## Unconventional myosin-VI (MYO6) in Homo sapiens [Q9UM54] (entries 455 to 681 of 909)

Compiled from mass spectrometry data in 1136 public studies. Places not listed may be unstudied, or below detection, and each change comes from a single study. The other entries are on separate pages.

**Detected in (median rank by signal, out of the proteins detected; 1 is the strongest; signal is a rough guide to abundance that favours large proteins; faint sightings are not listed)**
colorectal adenoma — #1900 of 5200 (2 studies, 1600 to 2200)
KGN cells — #1700 of 4100 (3 studies, 940 to 2000)
BLM cells — #2300 of 7700 (1 study)
Caki-1 cells — #1500 of 3400 (1 study)
HMEC-1 cells — #1500 of 3300 (1 study)
sputum — #1200 of 2200 (2 studies, 740 to 1800)
ChiPS4 cells — #1600 of 3900 (1 study)
H460 cells — #2200 of 6500 (1 study)
VM-Cub-1 cells — #1300 of 2400 (1 study)
microglia — #2300 of 7200 (1 study)
iPSC-derived endothelial cells — #2200 of 6700 (1 study)
brown adipocytes — #1500 of 3100 (1 study)
HPNE cells — #1900 of 4900 (1 study)
MO3.13 cells — #1100 of 1700 (1 study)
3D bone model — #1600 of 3300 (1 study)
NCI-H292 cells — #2100 of 6000 (1 study)
QBI-293 cells — #2300 of 7000 (1 study)
cytotrophoblast progenitor cells — #1500 of 2900 (1 study)
fibroblastic foci — #1400 of 2700 (1 study)
thoracic aorta — #2200 of 6800 (1 study)
amniotic fluid cells — #1100 of 1800 (3 studies, 1000 to 1400)
SUIT-2 cells — #1300 of 2300 (2 studies, 1300 to 1400)
ascending colon — #1300 of 2300 (1 study)
HAP1 cells — #2300 of 7100 (10 studies, middle half 1400 to 3600)
bile — #1300 of 2000 (2 studies, 1100 to 1400)
RD cells — #2400 of 7700 (2 studies, 2000 to 2900)
UMRC-2 cells — #1400 of 2400 (1 study)
ACHN cells — #1600 of 3400 (1 study)
AMO-1 cells — #1800 of 3900 (2 studies, 1500 to 2000)
hepatocytes — #1800 of 4100 (5 studies, 1100 to 2600)
skeletal muscle fibers — #1600 of 3200 (1 study)
adipocytes — #1700 of 3700 (2 studies, 1600 to 1800)
melanoma — #2400 of 7400 (2 studies, 1200 to 3700)
PSN1 cells — #2700 of 8900 (1 study)
RKO cells — #2300 of 6500 (6 studies, 1200 to 3000)
KM12 cells — #2100 of 5500 (2 studies, 790 to 3400)
MEG-01 cells — #2500 of 7300 (2 studies, 2000 to 2900)
neural stem cells — #2600 of 8400 (2 studies, 2300 to 3000)
visceral adipose tissue — #1400 of 2300 (1 study)
cardiac fibroblasts — #1600 of 3200 (2 studies, 1200 to 2100)
NUGC cells — #1400 of 2200 (1 study)
trigeminal ganglion — #1400 of 2300 (1 study)
neuroepithelial stem cells — #1700 of 3200 (1 study)
BT40 cells — #2000 of 4600 (1 study)
cartilage chondrocytes — #1600 of 3100 (1 study)
lymph node — #1300 of 2000 (1 study)
iPSC-derived microglia — #2400 of 6700 (2 studies, 1300 to 3600)
LGG275 astrocytoma cells — #2200 of 5300 (1 study)
K562 cells — #2500 of 6900 (19 studies, middle half 1800 to 3300)
SU-DIPGXIII cells — #1500 of 2600 (1 study)
pancreatic tumor stroma — #1300 of 1900 (1 study)
frontal lobe — #1700 of 3000 (1 study)
subcutaneous adipose tissue — #1900 of 3900 (3 studies, 1300 to 3700)
pluripotent stem cells — #2300 of 5600 (1 study)
fibroblasts — #2600 of 6800 (5 studies, 470 to 2700)
1411H cells — #1400 of 2100 (1 study)
esophageal epithelium — #1600 of 2500 (1 study)
induced hepatocytes — #2400 of 5900 (1 study)
SEM cells — #2800 of 8100 (1 study)
thyroid — #1500 of 2200 (1 study)
adrenal gland — #2500 of 6300 (3 studies, 2000 to 3500)
THP-1 cells (Homo sapiens with Semliki Forest virus) — #2200 of 4900 (1 study)
NBL-S cells — #2000 of 3900 (1 study)
PC-3 and PC-3M cells — #1600 of 2600 (1 study)
NLF cells — #1900 of 3600 (1 study)
KM12C cells — #2600 of 6800 (1 study)
U-87 MG cells — #2300 of 5200 (4 studies, 640 to 5600)
HepaRG cells — #1500 of 2200 (1 study)
HGEK-16 gingival keratinocytes (Homo sapiens with Aggregatibacter aphrophilus) — #1800 of 3300 (1 study)
KCNR cells — #3000 of 8700 (1 study)
MIA PaCa-2 cells — #2500 of 6100 (7 studies, 300 to 4400)
intrahepatic cholangiocarcinoma cell lines — #1700 of 2700 (1 study)
HepG2 cells — #2700 of 7000 (16 studies, middle half 1700 to 4000)
oral squamous cell carcinoma — #2200 of 4600 (1 study)
temporal cortex — #2300 of 4800 (2 studies, 2100 to 2400)
trophectoderm stem cells — #1800 of 3000 (1 study)
SeAx cells — #1900 of 3500 (1 study)
HGEK-16 gingival keratinocytes — #1800 of 3100 (1 study)
HCT-15 cells — #2500 of 5900 (2 studies, 1500 to 3600)
NT2-D1 cells — #2300 of 4800 (1 study)
pancreatic cancer cells — #2600 of 6300 (3 studies, 1100 to 3600)
meninges — #1800 of 3100 (1 study)
IMR-90 cells — #2900 of 7500 (1 study)
AC16 cells — #2700 of 6500 (2 studies, 2600 to 2800)
sensorimotor cortex — #1900 of 3200 (1 study)
Ewing sarcoma xenograft tumors (Homo sapiens with Mus musculus) — #2500 of 5600 (1 study)
brainstem — #2100 of 4000 (1 study)
bone marrow mesenchymal progenitor cells — #2000 of 3500 (1 study)
LUHMES cells — #2300 of 4700 (2 studies, 940 to 3700)
hepatocyte spheroids — #1900 of 3200 (3 studies, 1700 to 2100)
pheochromocytoma cells — #2000 of 3600 (1 study)
paraganglioma — #2000 of 3500 (1 study)
Ramos cells — #2300 of 4500 (3 studies, 910 to 2500)
frontal cortex — #2500 of 5500 (2 studies, 2200 to 2900)
HPDE cells — #1700 of 2500 (1 study)
H1299 cells — #2900 of 7300 (3 studies, 2400 to 3800)
patient-derived glioblastoma cells — #2200 of 4100 (1 study)
HGEK-16 gingival keratinocytes (Homo sapiens with Aggregatibacter aphrophilus with Aggregatibacter actinomycetemcomitans) — #2000 of 3300 (1 study)
HGEK-16 gingival keratinocytes (Homo sapiens with Aggregatibacter actinomycetemcomitans) — #2000 of 3300 (1 study)
cortical plate — #1800 of 2600 (1 study)
A375 cells — #2700 of 6200 (9 studies, middle half 1900 to 3400)
SK-HEP-1 cells — #2100 of 3600 (1 study)
iPSC-derived macrophages — #2100 of 3700 (3 studies, 2100 to 5100)
SK-MEL-239 cells — #2400 of 4700 (1 study)
bile duct — #2400 of 4600 (1 study)
epidermal keratinocytes — #2000 of 3400 (2 studies, 1600 to 2500)
A549-ACE2 cells (Homo sapiens with Severe acute respiratory syndrome coronavirus 2) — #2700 of 5700 (3 studies, 1800 to 3100)
SGBS preadipocytes — #1800 of 2600 (1 study)
middle temporal gyrus — #2000 of 3200 (1 study)
skin-derived mast cells — #2300 of 4100 (1 study)
LS174T cells — #2400 of 4700 (2 studies, 1700 to 3200)
SW480 cells — #3000 of 6900 (7 studies, 430 to 3600)
iPSC-derived neurons — #3000 of 6900 (5 studies, 540 to 3500)
UPMM2 cells — #2000 of 3000 (1 study)
MNT-1 cells — #2800 of 5800 (2 studies, 1700 to 3800)
monocyte-derived macrophages — #2900 of 6300 (2 studies, 2100 to 3600)
diffuse intrinsic pontine glioma cells — #2100 of 3300 (1 study)
143B cells — #2500 of 4500 (1 study)
pancreatic cancer cell lines — #2200 of 3500 (1 study)
SK-N-SH cells (Homo sapiens with Japanese encephalitis virus) — #2100 of 3200 (1 study)
RH36 cells — #2400 of 4300 (1 study)
trophectoderm-like cells — #3500 of 8600 (1 study)
T2 cells — #2500 of 4700 (1 study)
OV81.2 cells — #3200 of 7200 (1 study)
SK-N-SH cells — #2100 of 3300 (1 study)
placental villi — #2100 of 3200 (1 study)
dentate gyrus — #2600 of 4900 (1 study)
stem cell-derived cardiomyocyte aggregates — #2400 of 4000 (1 study)
A549-ACE2 cells — #2800 of 5700 (3 studies, 1700 to 3200)
iPSC-derived midbrain dopaminergic neurons — #3100 of 6800 (2 studies, 2900 to 3300)
OV231 cells — #3200 of 7200 (1 study)
NCI-H2030 cells — #2900 of 5600 (2 studies, 2500 to 3200)
myotubes — #2700 of 4800 (1 study)
SK-N-SH cells (Homo sapiens with West Nile virus) — #2200 of 3200 (1 study)
ML-2 cells — #2900 of 5800 (1 study)
HEK293T cells (Homo sapiens with Severe acute respiratory syndrome coronavirus 2) — #2800 of 5200 (1 study)
OCI-Ly1 cells — #3400 of 7900 (1 study)
SET-2 cells — #3000 of 5900 (1 study)
SK-MEL-147 cells — #3500 of 8000 (1 study)
UPMM3 cells — #2300 of 3200 (1 study)
right atrium — #2900 of 5200 (2 studies, 2200 to 3600)
teratoma — #2400 of 3400 (1 study)
occipital cortex — #2500 of 3800 (1 study)
temporal artery — #2700 of 4200 (1 study)
MD55A3 cells — #3700 of 7700 (1 study)
A375R cells — #3100 of 5600 (1 study)
HSMM-C3 cells — #2700 of 4100 (1 study)
parietal cortex — #2600 of 3700 (1 study)
Huh7 xenograft tumor (Homo sapiens with Mus musculus) — #2900 of 4400 (1 study)
HepAD38 cells — #2900 of 4400 (1 study)
A549-ACE2 cells (Homo sapiens with Severe acute respiratory syndrome-related coronavirus) — #3300 of 5700 (1 study)
occipital artery — #2900 of 4200 (1 study)
OCI-AML3 cells — #3000 of 4300 (1 study)
HEL cells — #3300 of 5500 (1 study)
SK-N-BE(2) cells — #3600 of 6000 (1 study)
HMC3 cells — #4200 of 8100 (2 studies, 3000 to 5400)
skull — #3400 of 5100 (1 study)
LM3 cells — #3500 of 5300 (1 study)
MAST109 cells — #4600 of 8700 (1 study)
myocardium — #3900 of 6000 (1 study)
T-ALL cells — #4400 of 7500 (1 study)
SK-MEL-2 cells — #4800 of 8000 (1 study)
lymphoma cell lines — #5200 of 9100 (1 study)
Jurkat cells — #4800 of 7700 (3 studies, 3500 to 5200)
Ewing sarcoma cells — #4900 of 7300 (1 study)
Mast97 cells — #5600 of 8700 (1 study)

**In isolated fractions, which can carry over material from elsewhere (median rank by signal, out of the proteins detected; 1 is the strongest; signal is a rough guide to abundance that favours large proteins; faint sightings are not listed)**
retinal pigment epithelium, mitochondria-enriched fraction — #92 of 4100 (1 study)
COLO 205 cells, extracellular vesicles — #97 of 2100 (1 study)
RPE-1 cells, cell-derived extracellular matrix — #82 of 1200 (1 study)
LNCaP cells, extracellular vesicles — #160 of 3800 (1 study)
iPSC-derived cortical neurons, insoluble fraction — #170 of 3200 (1 study)
MCF7 cells, membrane and organelle fraction — #140 of 1800 (1 study)
PANC-1 cells, extracellular vesicles — #200 of 2500 (1 study)
PC-3 cells, extracellular vesicles — #260 of 3600 (1 study)
Huh7 cells, cytoplasm — #330 of 5700 (1 study)
DiFi cells, extracellular nanoparticles — #160 of 1300 (1 study)
RT4 cells, amyloid fraction — #170 of 1300 (1 study)
HCT116 cells, cytoplasm — #250 of 2700 (1 study)
spinal cord, synaptoneurosomes — #360 of 5500 (1 study)
HepG2 cells, mitochondria — #200 of 1700 (1 study)
HCT116 cells, mitochondria — #290 of 2700 (1 study)
bronchial epithelial cells, mucus — #360 of 4000 (1 study)
KOPN-8 cells, cell surface — #270 of 2100 (1 study)
endometrial tumor, extracellular vesicles — #180 of 900 (1 study)
MM.1S cells, cell surface — #330 of 2900 (1 study)
Caco-2 cells, extracellular vesicles — #250 of 1700 (1 study)
Huh7 cells, nucleus — #440 of 4200 (1 study)
HCT116 cells, membranes — #390 of 3100 (2 studies, 250 to 530)
seminal plasma, extracellular vesicles — #340 of 2200 (1 study)
nasal epithelial cells, mucus — #450 of 4000 (1 study)
HEK293T cells, microsomes — #590 of 6400 (1 study)
MDA-MB-231 cells, extracellular vesicles — #330 of 2000 (1 study)
LAPC-4 cells, extracellular vesicles — #560 of 5600 (1 study)
cerebral cortex, synaptoneurosomes — #550 of 5400 (1 study)
kidney organoids, extracellular matrix — #480 of 3500 (1 study)
amniotic fluid, extracellular vesicles — #520 of 4100 (2 studies, 280 to 770)
RPE1 cells, chromatin — #560 of 4600 (1 study)
HT-29 cells, extracellular vesicles — #400 of 2300 (1 study)
fibroblasts, cytosol (Homo sapiens with Murine respirovirus) — #640 of 5900 (1 study)
fetal cortex cerebroids, insoluble extracellular matrix fraction — #420 of 2500 (1 study)
PNT2 cells, membranes — #470 of 3000 (1 study)
fibroblasts, cytosol — #660 of 6100 (1 study)
cerebral cortex, microvessels — #690 of 6100 (1 study)
urine, extracellular vesicles — #360 of 1400 (2 studies, 240 to 470)
iPSC-derived cardiac fibroblast matrix, decellularized extracellular matrix — #720 of 5700 (1 study)
brain microvessels, microvessels — #390 of 1600 (1 study)
MCF-7 cells, extracellular vesicles — #440 of 2000 (2 studies, 380 to 500)
cerebral cortex, sarkosyl-insoluble fraction — #420 of 1800 (1 study)
HEK293 cells, cytosol — #590 of 3500 (1 study)
Caco-2 cells, membranes — #510 of 2600 (1 study)
HEK293 cells, soluble fraction — #670 of 4300 (1 study)
brain white matter, myelin — #690 of 4600 (1 study)
HEK293 cells, chromatin — #720 of 4500 (1 study)
MOLM-14 cells, extracellular vesicles — #570 of 2800 (1 study)
keratinocytes, integrin adhesion complexes — #410 of 1500 (1 study)
fibroblasts, organelles (Homo sapiens with Murine respirovirus) — #890 of 6700 (1 study)
MCF10A cells, extracellular vesicles — #510 of 2100 (1 study)
HBEC34-KT cells, culture medium — #850 of 5000 (1 study)
fibroblasts, organelles — #1000 of 6700 (1 study)
Expi293F cells, extracellular vesicles — #660 of 2900 (1 study)
virions (Human betaherpesvirus 5 with Homo sapiens) — #620 of 2300 (2 studies, 540 to 700)
foreskin fibroblasts, nucleus — #870 of 4500 (1 study)
HEK293 cells, mitochondria — #940 of 5200 (4 studies, 260 to 1800)
SK-BR-3 cells, membranes — #660 of 2500 (1 study)
HEK293F cells, cytoplasm — #1000 of 5700 (1 study)
MDA-MB-231 cells, cytosol — #880 of 4200 (1 study)
angular gyrus, sarkosyl-insoluble fraction — #1200 of 7500 (1 study)